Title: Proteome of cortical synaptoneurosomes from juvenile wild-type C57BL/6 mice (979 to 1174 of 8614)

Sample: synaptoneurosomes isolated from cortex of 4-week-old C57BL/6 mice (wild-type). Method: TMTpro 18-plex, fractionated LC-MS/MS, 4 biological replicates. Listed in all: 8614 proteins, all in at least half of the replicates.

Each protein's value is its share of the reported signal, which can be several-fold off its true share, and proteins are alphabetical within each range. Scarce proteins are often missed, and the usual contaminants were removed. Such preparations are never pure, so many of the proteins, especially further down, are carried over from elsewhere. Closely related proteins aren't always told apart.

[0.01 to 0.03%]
{"gene name": "Ablim1", "protein id": "Q8K4G5", "protein name": "Actin-binding LIM protein 1", "annotated in": "cytoplasm and cytoskeleton"}
{"gene name": "Acadl", "protein id": "P51174", "protein name": "Long-chain specific acyl-CoA dehydrogenase, mitochondrial", "annotated in": "mitochondrion"}
{"gene name": "Actr10", "protein id": "Q9QZB7", "protein name": "Actin-related protein 10", "annotated in": "cytoplasm and cytoskeleton"}
{"gene name": "Adam23", "protein id": "Q9R1V7", "protein name": "Disintegrin and metalloproteinase domain-containing protein 23", "annotated in": "cell membrane and secreted"}
{"gene name": "Adap1", "protein id": "E9PY16", "protein name": "ArfGAP with dual PH domains 1", "annotated in": ""}
{"gene name": "Adgrb3", "protein id": "Q80ZF8", "protein name": "Adhesion G protein-coupled receptor B3", "annotated in": "cell membrane"}
{"gene name": "Adss2", "protein id": "P46664", "protein name": "Adenylosuccinate synthetase isozyme 2", "annotated in": "cytoplasm and mitochondrion"}
{"gene name": "Aldh18a1", "protein id": "Q9Z110", "protein name": "Delta-1-pyrroline-5-carboxylate synthase", "annotated in": "mitochondrion"}
{"gene name": "Ampd2", "protein id": "Q9DBT5", "protein name": "AMP deaminase 2", "annotated in": ""}
{"gene name": "Anks1b", "protein id": "Q8BIZ1", "protein name": "Ankyrin repeat and sterile alpha motif domain-containing protein 1B", "annotated in": "cytoplasm and nucleus"}
{"gene name": "Ap2s1", "protein id": "P62743", "protein name": "AP-2 complex subunit sigma", "annotated in": "cell membrane and membrane"}
{"gene name": "Ap3m2", "protein id": "Q8R2R9", "protein name": "AP-3 complex subunit mu-2", "annotated in": "Golgi and cytoplasmic vesicle membrane"}
{"gene name": "Apba1", "protein id": "B2RUJ5", "protein name": "Amyloid-beta A4 precursor protein-binding family A member 1", "annotated in": "cytoplasm and perinuclear region"}
{"gene name": "Apc", "protein id": "Q61315", "protein name": "Adenomatous polyposis coli protein", "annotated in": "cell junction and adherens junction"}
{"gene name": "Apoe", "protein id": "P08226", "protein name": "Apolipoprotein E", "annotated in": "secreted and extracellular space"}
{"gene name": "Arfgef2", "protein id": "A2A5R2", "protein name": "Brefeldin A-inhibited guanine nucleotide-exchange protein 2", "annotated in": "cytoplasm and membrane"}
{"gene name": "Arhgap26", "protein id": "Q6ZQ82", "protein name": "Rho GTPase-activating protein 26", "annotated in": "cell junction and focal adhesion"}
{"gene name": "Arhgef11", "protein id": "Q68FM7", "protein name": "Rho guanine nucleotide exchange factor 11", "annotated in": ""}
{"gene name": "Arpc3", "protein id": "Q9JM76", "protein name": "Actin-related protein 2/3 complex subunit 3", "annotated in": "cytoplasm and cytoskeleton"}
{"gene name": "Atg2b", "protein id": "Q80XK6", "protein name": "Autophagy-related protein 2 homolog B", "annotated in": "preautophagosomal structure membrane and lipid droplet"}
{"gene name": "Atxn10", "protein id": "P28658", "protein name": "Ataxin-10", "annotated in": "cytoplasm and perinuclear region"}
{"gene name": "Bcas3", "protein id": "Q8CCN5", "protein name": "BCAS3 microtubule associated cell migration factor", "annotated in": "nucleus and cytoplasm"}
{"gene name": "Begain", "protein id": "Q68EF6", "protein name": "Brain-enriched guanylate kinase-associated protein", "annotated in": "cytoplasm and membrane"}
{"gene name": "Bltp3b", "protein id": "A2RSJ4", "protein name": "Bridge-like lipid transfer protein family member 3B", "annotated in": "cytoplasm and cytosol"}
{"gene name": "Braf", "protein id": "P28028", "protein name": "Serine/threonine-protein kinase B-raf", "annotated in": "nucleus and cytoplasm"}
{"gene name": "C2cd2l", "protein id": "Q80X80", "protein name": "Phospholipid transfer protein C2CD2L", "annotated in": "endoplasmic reticulum and cell membrane"}
{"gene name": "Cacnb4", "protein id": "Q8R0S4", "protein name": "Voltage-dependent L-type calcium channel subunit beta-4", "annotated in": ""}
{"gene name": "Cad", "protein id": "B2RQC6", "protein name": "Multifunctional protein CAD", "annotated in": "cytoplasm and nucleus"}
{"gene name": "Calb1", "protein id": "P12658", "protein name": "Calbindin", "annotated in": ""}
{"gene name": "Calb2", "protein id": "Q08331", "protein name": "Calretinin", "annotated in": "synapse and cell projection"}
{"gene name": "Calu", "protein id": "Q6XLQ8", "protein name": "Calumenin", "annotated in": ""}
{"gene name": "Camk4", "protein id": "P08414", "protein name": "Calcium/calmodulin-dependent protein kinase type IV", "annotated in": "cytoplasm and nucleus"}
{"gene name": "Camsap1", "protein id": "A2AHC3", "protein name": "Calmodulin-regulated spectrin-associated protein 1", "annotated in": "cytoplasm and cytoskeleton"}
{"gene name": "Cdc37", "protein id": "Q61081", "protein name": "Hsp90 co-chaperone Cdc37", "annotated in": "cytoplasm"}
{"gene name": "Cdc42bpa", "protein id": "Q3UU96", "protein name": "Serine/threonine-protein kinase MRCK alpha", "annotated in": "cytoplasm and cell projection"}
{"gene name": "Cdh10", "protein id": "P70408", "protein name": "Cadherin-10", "annotated in": "cell membrane"}
{"gene name": "Cdh11", "protein id": "P55288", "protein name": "Cadherin-11", "annotated in": "cell membrane"}
{"gene name": "Cdk5", "protein id": "P49615", "protein name": "Cyclin-dependent kinase 5", "annotated in": "nucleus and cytoplasm"}
{"gene name": "Cend1", "protein id": "Q9JKC6", "protein name": "Cell cycle exit and neuronal differentiation protein 1", "annotated in": "membrane"}
{"gene name": "Chl1", "protein id": "P70232", "protein name": "Neural cell adhesion molecule L1-like protein", "annotated in": "cell membrane and secreted"}
{"gene name": "Clic4", "protein id": "Q9QYB1", "protein name": "Chloride intracellular channel protein 4", "annotated in": "cytoplasm and cytoskeleton"}
{"gene name": "Cntn2", "protein id": "Q61330", "protein name": "Contactin-2", "annotated in": "cell membrane"}
{"gene name": "Copb1", "protein id": "Q9JIF7", "protein name": "Coatomer subunit beta", "annotated in": "cytoplasm and Golgi"}
{"gene name": "Cops3", "protein id": "O88543", "protein name": "COP9 signalosome complex subunit 3", "annotated in": "cytoplasm and nucleus"}
{"gene name": "Coro1b", "protein id": "Q9WUM3", "protein name": "Coronin-1B", "annotated in": "cytoplasm and cytoskeleton"}
{"gene name": "Cplx1", "protein id": "P63040", "protein name": "Complexin-1", "annotated in": "cytoplasm and cytosol"}
{"gene name": "Cpne5", "protein id": "Q8JZW4", "protein name": "Copine-5", "annotated in": "perikaryon and cell projection"}
{"gene name": "Csde1", "protein id": "Q91W50", "protein name": "Cold shock domain-containing protein E1", "annotated in": "cytoplasm and stress granule"}
{"gene name": "Ctnna1", "protein id": "P26231", "protein name": "Catenin alpha-1", "annotated in": "cytoplasm and cytoskeleton"}
{"gene name": "Cul4b", "protein id": "A2A432", "protein name": "Cullin-4B", "annotated in": "cytoplasm and nucleus"}
{"gene name": "Diaph1", "protein id": "O08808", "protein name": "Protein diaphanous homolog 1", "annotated in": "cell membrane and cell projection"}
{"gene name": "Dip2c", "protein id": "B2RQ71", "protein name": "Dip2c protein", "annotated in": ""}
{"gene name": "Diras2", "protein id": "Q5PR73", "protein name": "GTP-binding protein Di-Ras2", "annotated in": "cell membrane"}
{"gene name": "Dlgap4", "protein id": "B1AZP2", "protein name": "Disks large-associated protein 4", "annotated in": "membrane"}
{"gene name": "Dmd", "protein id": "P11531", "protein name": "Dystrophin", "annotated in": "cell membrane and sarcolemma"}
{"gene name": "Dock7", "protein id": "Q8R1A4", "protein name": "Dedicator of cytokinesis protein 7", "annotated in": "cell projection and axon"}
{"gene name": "Ecpas", "protein id": "Q6PDI5", "protein name": "Proteasome adapter and scaffold protein ECM29", "annotated in": "endoplasmic reticulum and endosome"}
{"gene name": "Eftud2", "protein id": "O08810", "protein name": "116 kDa U5 small nuclear ribonucleoprotein component", "annotated in": "nucleus"}
{"gene name": "Ehbp1", "protein id": "Q69ZW3", "protein name": "EH domain-binding protein 1", "annotated in": "cytoplasm and membrane"}
{"gene name": "Eif4g2", "protein id": "Q62448", "protein name": "Eukaryotic translation initiation factor 4 gamma 2", "annotated in": ""}
{"gene name": "Elavl1", "protein id": "P70372", "protein name": "ELAV-like protein 1", "annotated in": "cytoplasm and nucleus"}
{"gene name": "Elob", "protein id": "P62869", "protein name": "Elongin-B", "annotated in": "nucleus"}
{"gene name": "Etfa", "protein id": "Q99LC5", "protein name": "Electron transfer flavoprotein subunit alpha, mitochondrial", "annotated in": "mitochondrion"}
{"gene name": "Exoc1", "protein id": "Q6P1Y9", "protein name": "Exocyst complex component 1", "annotated in": ""}
{"gene name": "Exoc3", "protein id": "Q6KAR6", "protein name": "Exocyst complex component 3", "annotated in": "cytoplasm and perinuclear region"}
{"gene name": "Fmnl1", "protein id": "Q9JL26", "protein name": "Formin-like protein 1", "annotated in": "cytoplasm and cell membrane"}
{"gene name": "Fmnl2", "protein id": "A2APV2", "protein name": "Formin-like protein 2", "annotated in": ""}
{"gene name": "Fyn", "protein id": "P39688", "protein name": "Tyrosine-protein kinase Fyn", "annotated in": "cytoplasm and nucleus"}
{"gene name": "Gabrg2", "protein id": "P22723", "protein name": "Gamma-aminobutyric acid receptor subunit gamma-2", "annotated in": "postsynaptic cell membrane and cell membrane"}
{"gene name": "Gad1", "protein id": "P48318", "protein name": "Glutamate decarboxylase 1", "annotated in": ""}
{"gene name": "Gad2", "protein id": "P48320", "protein name": "Glutamate decarboxylase 2", "annotated in": "cytoplasm and cytosol"}
{"gene name": "Gldc", "protein id": "Q91W43", "protein name": "Glycine dehydrogenase (decarboxylating), mitochondrial", "annotated in": "mitochondrion"}
{"gene name": "Glod4", "protein id": "Q9CPV4", "protein name": "Glyoxalase domain-containing protein 4", "annotated in": "mitochondrion"}
{"gene name": "Gnl1", "protein id": "P36916", "protein name": "Guanine nucleotide-binding protein-like 1", "annotated in": ""}
{"gene name": "Grip1", "protein id": "Q925T6", "protein name": "Glutamate receptor-interacting protein 1", "annotated in": "membrane and cytoplasmic vesicle"}
{"gene name": "Grm7", "protein id": "Q68ED2", "protein name": "Metabotropic glutamate receptor 7", "annotated in": "cell membrane"}
{"gene name": "Gtf2i", "protein id": "Q9ESZ8", "protein name": "General transcription factor II-I", "annotated in": "cytoplasm and nucleus"}
{"gene name": "Gucy1a2", "protein id": "F8VQK3", "protein name": "Guanylate cyclase soluble subunit alpha-2", "annotated in": ""}
{"gene name": "H1-0", "protein id": "P10922", "protein name": "Histone H1.0", "annotated in": "nucleus and chromosome"}
{"gene name": "Hcn1", "protein id": "O88704", "protein name": "Potassium/sodium hyperpolarization-activated cyclic nucleotide-gated channel 1", "annotated in": "cell membrane"}
{"gene name": "Hdlbp", "protein id": "Q8VDJ3", "protein name": "Vigilin", "annotated in": "cytoplasm and nucleus"}
{"gene name": "Hepacam", "protein id": "Q640R3", "protein name": "Hepatic and glial cell adhesion molecule", "annotated in": "cytoplasm and cell membrane"}
{"gene name": "Herc1", "protein id": "E9PZP8", "protein name": "HECT-type E3 ubiquitin transferase", "annotated in": ""}
{"gene name": "Hgs", "protein id": "Q99LI8", "protein name": "Hepatocyte growth factor-regulated tyrosine kinase substrate", "annotated in": "cytoplasm and early endosome membrane"}
{"gene name": "Hibch", "protein id": "Q8QZS1", "protein name": "3-hydroxyisobutyryl-CoA hydrolase, mitochondrial", "annotated in": "mitochondrion"}
{"gene name": "Hnrnpd", "protein id": "Q60668", "protein name": "Heterogeneous nuclear ribonucleoprotein D0", "annotated in": "nucleus and cytoplasm"}
{"gene name": "Hprt1", "protein id": "P00493", "protein name": "Hypoxanthine-guanine phosphoribosyltransferase", "annotated in": "cytoplasm"}
{"gene name": "Iars1", "protein id": "Q8BU30", "protein name": "Isoleucine--tRNA ligase, cytoplasmic", "annotated in": "cytoplasm and cytosol"}
{"gene name": "Ide", "protein id": "Q9JHR7", "protein name": "Insulin-degrading enzyme", "annotated in": "cytoplasm and cytosol"}
{"gene name": "Ilf3", "protein id": "Q9Z1X4", "protein name": "Interleukin enhancer-binding factor 3", "annotated in": "nucleus and nucleolus"}
{"gene name": "Inpp5a", "protein id": "Q7TNC9", "protein name": "Inositol polyphosphate-5-phosphatase A", "annotated in": "cell membrane and cell projection"}
{"gene name": "Ipo9", "protein id": "Q91YE6", "protein name": "Importin-9", "annotated in": "cytoplasm and nucleus"}
{"gene name": "Jup", "protein id": "Q02257", "protein name": "Junction plakoglobin", "annotated in": "cell junction and adherens junction"}
{"gene name": "Kidins220", "protein id": "E9Q9B7", "protein name": "Kinase D-interacting substrate of 220 kDa", "annotated in": ""}
{"gene name": "Lactb", "protein id": "Q9EP89", "protein name": "Serine beta-lactamase-like protein LACTB, mitochondrial", "annotated in": "mitochondrion"}
{"gene name": "Lasp1", "protein id": "Q61792", "protein name": "LIM and SH3 domain protein 1", "annotated in": "cytoplasm and cell cortex"}
{"gene name": "Llgl1", "protein id": "Q80Y17", "protein name": "Lethal(2) giant larvae protein homolog 1", "annotated in": "early endosome membrane and Golgi"}
{"gene name": "Mag", "protein id": "P20917", "protein name": "Myelin-associated glycoprotein", "annotated in": "cell membrane and membrane raft"}
{"gene name": "Magi1", "protein id": "Q6RHR9", "protein name": "Membrane-associated guanylate kinase, WW and PDZ domain-containing protein 1", "annotated in": "cytoplasm and cell membrane"}
{"gene name": "Mark1", "protein id": "Q8VHJ5", "protein name": "Serine/threonine-protein kinase MARK1", "annotated in": "cell membrane and cytoplasm"}
{"gene name": "Mcu", "protein id": "Q3UMR5", "protein name": "Calcium uniporter protein, mitochondrial", "annotated in": "mitochondrion"}
{"gene name": "Mecp2", "protein id": "Q9Z2D6", "protein name": "Methyl-CpG-binding protein 2", "annotated in": "nucleus"}
{"gene name": "Nap1l1", "protein id": "P28656", "protein name": "Nucleosome assembly protein 1-like 1", "annotated in": "nucleus and cytoplasm"}
{"gene name": "Ndufa4", "protein id": "Q62425", "protein name": "Cytochrome c oxidase subunit NDUFA4", "annotated in": "mitochondrion"}
{"gene name": "Ndufb10", "protein id": "Q9DCS9", "protein name": "NADH dehydrogenase [ubiquinone] 1 beta subcomplex subunit 10", "annotated in": "mitochondrion"}
{"gene name": "Ndufb7", "protein id": "Q9CR61", "protein name": "NADH dehydrogenase [ubiquinone] 1 beta subcomplex subunit 7", "annotated in": "mitochondrion"}
{"gene name": "Ndufb8", "protein id": "Q9D6J5", "protein name": "NADH dehydrogenase [ubiquinone] 1 beta subcomplex subunit 8, mitochondrial", "annotated in": "mitochondrion"}
{"gene name": "Ndufs7", "protein id": "Q9DC70", "protein name": "NADH dehydrogenase [ubiquinone] iron-sulfur protein 7, mitochondrial", "annotated in": "mitochondrion"}
{"gene name": "Ndufs8", "protein id": "Q8K3J1", "protein name": "NADH dehydrogenase [ubiquinone] iron-sulfur protein 8, mitochondrial", "annotated in": "mitochondrion"}
{"gene name": "Nup93", "protein id": "Q8BJ71", "protein name": "Nuclear pore complex protein Nup93", "annotated in": "nucleus and nuclear pore complex"}
{"gene name": "Osbp", "protein id": "Q3B7Z2", "protein name": "Oxysterol-binding protein 1", "annotated in": "cytoplasm and cytosol"}
{"gene name": "Paics", "protein id": "Q9DCL9", "protein name": "Bifunctional phosphoribosylaminoimidazole carboxylase/phosphoribosylaminoimidazole succinocarboxamide synthetase", "annotated in": ""}
{"gene name": "Pakap", "protein id": "O54931", "protein name": "PALM2-AKAP2 fusion protein", "annotated in": "apical cell membrane"}
{"gene name": "Pcdh9", "protein id": "A0A0A6YY09", "protein name": "Protocadherin 9", "annotated in": ""}
{"gene name": "Pde4b", "protein id": "Q8VBU5", "protein name": "Phosphodiesterase", "annotated in": ""}
{"gene name": "Pdxk", "protein id": "Q8K183", "protein name": "Pyridoxal kinase", "annotated in": "cytoplasm and cytosol"}
{"gene name": "Pfn2", "protein id": "Q9JJV2", "protein name": "Profilin-2", "annotated in": "cytoplasm and cytoskeleton"}
{"gene name": "Pgam5", "protein id": "Q8BX10", "protein name": "Serine/threonine-protein phosphatase PGAM5, mitochondrial", "annotated in": "mitochondrion"}
{"gene name": "Pgd", "protein id": "Q9DCD0", "protein name": "6-phosphogluconate dehydrogenase, decarboxylating", "annotated in": "cytoplasm"}
{"gene name": "Phactr1", "protein id": "Q2M3X8", "protein name": "Phosphatase and actin regulator 1", "annotated in": "cytoplasm and synapse"}
{"gene name": "Plch2", "protein id": "A2AP18", "protein name": "1-phosphatidylinositol 4,5-bisphosphate phosphodiesterase eta-2", "annotated in": "cytoplasm and cell membrane"}
{"gene name": "Plekha5", "protein id": "E9Q6H8", "protein name": "Pleckstrin homology domain containing, family A member 5", "annotated in": ""}
{"gene name": "Ppm1a", "protein id": "P49443", "protein name": "Protein phosphatase 1A", "annotated in": "nucleus and cytoplasm"}
{"gene name": "Ppm1h", "protein id": "Q3UYC0", "protein name": "Protein phosphatase 1H", "annotated in": "nucleus and cytoplasm"}
{"gene name": "Ppp1r12a", "protein id": "Q9DBR7", "protein name": "Protein phosphatase 1 regulatory subunit 12A", "annotated in": "cytoplasm and cytoskeleton"}
{"gene name": "Ppp6r2", "protein id": "Q8R3Q2", "protein name": "Serine/threonine-protein phosphatase 6 regulatory subunit 2", "annotated in": "cytoplasm"}
{"gene name": "Prdx3", "protein id": "P20108", "protein name": "Thioredoxin-dependent peroxide reductase, mitochondrial", "annotated in": "mitochondrion and cytoplasm"}
{"gene name": "Prrc2c", "protein id": "Q3TLH4", "protein name": "Protein PRRC2C", "annotated in": "cytoplasm and stress granule"}
{"gene name": "Psma3", "protein id": "O70435", "protein name": "Proteasome subunit alpha type-3", "annotated in": "cytoplasm and nucleus"}
{"gene name": "Ptges2", "protein id": "Q8BWM0", "protein name": "Prostaglandin E synthase 2", "annotated in": "Golgi and nucleus"}
{"gene name": "Ptpn23", "protein id": "Q6PB44", "protein name": "Tyrosine-protein phosphatase non-receptor type 23", "annotated in": "nucleus and cytoplasm"}
{"gene name": "Ptprn2", "protein id": "P80560", "protein name": "Receptor-type tyrosine-protein phosphatase N2", "annotated in": "cytoplasmic vesicle and secretory vesicle membrane"}
{"gene name": "Rab11fip2", "protein id": "G3XA57", "protein name": "Rab11 family-interacting protein 2", "annotated in": "cell membrane and recycling endosome membrane"}
{"gene name": "Rab1b", "protein id": "Q9D1G1", "protein name": "Ras-related protein Rab-1B", "annotated in": "cytoplasm and membrane"}
{"gene name": "Rab5a", "protein id": "Q9CQD1", "protein name": "Ras-related protein Rab-5A", "annotated in": "cell membrane and early endosome membrane"}
{"gene name": "Rad23b", "protein id": "P54728", "protein name": "UV excision repair protein RAD23 homolog B", "annotated in": "nucleus and cytoplasm"}
{"gene name": "Ran", "protein id": "P62827", "protein name": "GTP-binding nuclear protein Ran", "annotated in": "nucleus and cytoplasm"}
{"gene name": "Rap1b", "protein id": "Q99JI6", "protein name": "Ras-related protein Rap-1b", "annotated in": "cell membrane and cytoplasm"}
{"gene name": "Rap1gap", "protein id": "A2ALS5", "protein name": "Rap1 GTPase-activating protein 1", "annotated in": "Golgi"}
{"gene name": "Rasa3", "protein id": "Q60790", "protein name": "Ras GTPase-activating protein 3", "annotated in": ""}
{"gene name": "Rasal2", "protein id": "D3YUS5", "protein name": "RAS protein activator like 2", "annotated in": ""}
{"gene name": "Rb1cc1", "protein id": "Q9ESK9", "protein name": "RB1-inducible coiled-coil protein 1", "annotated in": "nucleus and cytoplasm"}
{"gene name": "Rin1", "protein id": "Q921Q7", "protein name": "Ras and Rab interactor 1", "annotated in": "cytoplasm and membrane"}
{"gene name": "Rogdi", "protein id": "Q3TDK6", "protein name": "Protein rogdi homolog", "annotated in": "nucleus and presynapse"}
{"gene name": "Rpl3", "protein id": "P27659", "protein name": "Large ribosomal subunit protein uL3", "annotated in": "nucleus and nucleolus"}
{"gene name": "Rpl4", "protein id": "Q9D8E6", "protein name": "Large ribosomal subunit protein uL4", "annotated in": "cytoplasm"}
{"gene name": "Rpsa", "protein id": "P14206", "protein name": "Small ribosomal subunit protein uS2", "annotated in": "cell membrane and cytoplasm"}
{"gene name": "Rrbp1", "protein id": "Q99PL5", "protein name": "Ribosome-binding protein 1", "annotated in": "endoplasmic reticulum"}
{"gene name": "Safb", "protein id": "D3YXK2", "protein name": "Scaffold attachment factor B1", "annotated in": "nucleus"}
{"gene name": "Scp2", "protein id": "P32020", "protein name": "Sterol carrier protein 2", "annotated in": "cytoplasm and peroxisome"}
{"gene name": "Sdk2", "protein id": "Q6V4S5", "protein name": "Protein sidekick-2", "annotated in": "cell membrane and synapse"}
{"gene name": "Serpinb6", "protein id": "Q60854", "protein name": "Serpin B6", "annotated in": "cytoplasm"}
{"gene name": "Sf3b3", "protein id": "Q921M3", "protein name": "Splicing factor 3B subunit 3", "annotated in": "nucleus"}
{"gene name": "Sh3kbp1", "protein id": "Q8R550", "protein name": "SH3 domain-containing kinase-binding protein 1", "annotated in": "cytoplasm and cytoskeleton"}
{"gene name": "Slc17a6", "protein id": "Q8BLE7", "protein name": "Vesicular glutamate transporter 2", "annotated in": "cytoplasmic vesicle and secretory vesicle"}
{"gene name": "Slmap", "protein id": "Q3URD3", "protein name": "Sarcolemmal membrane-associated protein", "annotated in": "cell membrane and sarcolemma"}
{"gene name": "Smarca5", "protein id": "Q91ZW3", "protein name": "SWI/SNF-related matrix-associated actin-dependent regulator of chromatin subfamily A member 5", "annotated in": "nucleus and chromosome"}
{"gene name": "Smc1a", "protein id": "Q9CU62", "protein name": "Structural maintenance of chromosomes protein 1A", "annotated in": "nucleus and chromosome"}
{"gene name": "Smchd1", "protein id": "Q6P5D8", "protein name": "Structural maintenance of chromosomes flexible hinge domain-containing protein 1", "annotated in": "chromosome"}
{"gene name": "Snap47", "protein id": "Q8R570", "protein name": "Synaptosomal-associated protein 47", "annotated in": "endomembrane system and cytoplasm"}
{"gene name": "Snca", "protein id": "O55042", "protein name": "Alpha-synuclein", "annotated in": "cytoplasm and membrane"}
{"gene name": "Snx1", "protein id": "Q9WV80", "protein name": "Sorting nexin-1", "annotated in": "endosome membrane and Golgi"}
{"gene name": "Sorcs2", "protein id": "Q9EPR5", "protein name": "VPS10 domain-containing receptor SorCS2", "annotated in": "cell membrane and cell projection"}
{"gene name": "Srrm2", "protein id": "Q8BTI8", "protein name": "Serine/arginine repetitive matrix protein 2", "annotated in": "nucleus"}
{"gene name": "St13", "protein id": "Q99L47", "protein name": "Hsc70-interacting protein", "annotated in": "cytoplasm"}
{"gene name": "Stxbp5", "protein id": "Q8K400", "protein name": "Syntaxin-binding protein 5", "annotated in": "cytoplasm and cell membrane"}
{"gene name": "Suclg1", "protein id": "Q9WUM5", "protein name": "Succinate--CoA ligase [ADP/GDP-forming] subunit alpha, mitochondrial", "annotated in": "mitochondrion"}
{"gene name": "Sugp2", "protein id": "Q8CH09", "protein name": "SURP and G-patch domain-containing protein 2", "annotated in": "nucleus"}
{"gene name": "Synpr", "protein id": "Q8BGN8", "protein name": "Synaptoporin", "annotated in": "cytoplasmic vesicle and secretory vesicle"}
{"gene name": "Tbc1d24", "protein id": "Q3UUG6", "protein name": "TBC1 domain family member 24", "annotated in": "cell membrane and cytoplasm"}
{"gene name": "Tecpr1", "protein id": "Q80VP0", "protein name": "Tectonin beta-propeller repeat-containing protein 1", "annotated in": "cytoplasmic vesicle and autophagosome membrane"}
{"gene name": "Tenm1", "protein id": "Q9WTS4", "protein name": "Teneurin-1", "annotated in": "cell membrane and cytoplasm"}
{"gene name": "Thrap3", "protein id": "Q569Z6", "protein name": "Thyroid hormone receptor-associated protein 3", "annotated in": "nucleus and nucleoplasm"}
{"gene name": "Timm10", "protein id": "P62073", "protein name": "Mitochondrial import inner membrane translocase subunit Tim10", "annotated in": "mitochondrion"}
{"gene name": "Tmem132b", "protein id": "F7BAB2", "protein name": "Transmembrane protein 132B", "annotated in": ""}
{"gene name": "Tom1l2", "protein id": "Q5SRX1", "protein name": "TOM1-like protein 2", "annotated in": ""}
{"gene name": "Top1", "protein id": "Q04750", "protein name": "DNA topoisomerase 1", "annotated in": "nucleus and nucleolus"}
{"gene name": "Tppp3", "protein id": "Q9CRB6", "protein name": "Tubulin polymerization-promoting protein family member 3", "annotated in": "cytoplasm and cytoskeleton"}
{"gene name": "Trim2", "protein id": "Q9ESN6", "protein name": "Tripartite motif-containing protein 2", "annotated in": "cytoplasm"}
{"gene name": "Tsc1", "protein id": "Q9EP53", "protein name": "Hamartin", "annotated in": "lysosome and cytoplasm"}
{"gene name": "Tsc2", "protein id": "Q61037", "protein name": "Tuberin", "annotated in": "lysosome and cytoplasm"}
{"gene name": "Ube2m", "protein id": "P61082", "protein name": "NEDD8-conjugating enzyme Ubc12", "annotated in": ""}
{"gene name": "Ube3a", "protein id": "O08759", "protein name": "Ubiquitin-protein ligase E3A", "annotated in": "cytoplasm and nucleus"}
{"gene name": "Ubl4a", "protein id": "P21126", "protein name": "Ubiquitin-like protein 4A", "annotated in": "cytoplasm and cytosol"}
{"gene name": "Upf1", "protein id": "Q9EPU0", "protein name": "Regulator of nonsense transcripts 1", "annotated in": "cytoplasm and p-body"}
{"gene name": "Uqcrq", "protein id": "Q9CQ69", "protein name": "Cytochrome b-c1 complex subunit 8", "annotated in": "mitochondrion"}
{"gene name": "Uso1", "protein id": "Q9Z1Z0", "protein name": "General vesicular transport factor p115", "annotated in": "cytoplasm and cytosol"}
{"gene name": "Usp14", "protein id": "Q9JMA1", "protein name": "Ubiquitin carboxyl-terminal hydrolase 14", "annotated in": "cytoplasm and cell membrane"}
{"gene name": "Vars1", "protein id": "Q9Z1Q9", "protein name": "Valine--tRNA ligase", "annotated in": ""}
{"gene name": "Vat1", "protein id": "Q62465", "protein name": "Synaptic vesicle membrane protein VAT-1 homolog", "annotated in": "cytoplasm and mitochondrion"}
{"gene name": "Vcam1", "protein id": "P29533", "protein name": "Vascular cell adhesion protein 1", "annotated in": "cell membrane and secreted"}
{"gene name": "Vps45", "protein id": "P97390", "protein name": "Vacuolar protein sorting-associated protein 45", "annotated in": "Golgi and endosome membrane"}
{"gene name": "Wdr44", "protein id": "Q6NVE8", "protein name": "WD repeat-containing protein 44", "annotated in": "cytoplasm and cytosol"}
{"gene name": "Wdr48", "protein id": "Q8BH57", "protein name": "WD repeat-containing protein 48", "annotated in": "nucleus and cytoplasm"}
{"gene name": "Xpo7", "protein id": "Q9EPK7", "protein name": "Exportin-7", "annotated in": "cytoplasm and nucleus"}
{"gene name": "Ywhab", "protein id": "Q9CQV8", "protein name": "14-3-3 protein beta/alpha", "annotated in": "cytoplasm and melanosome"}